Ptbp2 (Polypyrimidine tract-binding protein 2 isoform X4) in Mesocricetus auratus

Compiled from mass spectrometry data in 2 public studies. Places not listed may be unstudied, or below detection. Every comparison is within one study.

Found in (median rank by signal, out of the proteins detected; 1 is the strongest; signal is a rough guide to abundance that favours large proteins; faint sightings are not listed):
* BHK-21 cells: rank 2200 of 7000 (1 study)
* inferior colliculus: rank 2000 of 5000 (1 study)

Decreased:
* hamster BHK-21 fibroblast cells; 4 °C cold exposure vs 37 °C: 1.4× (n=4)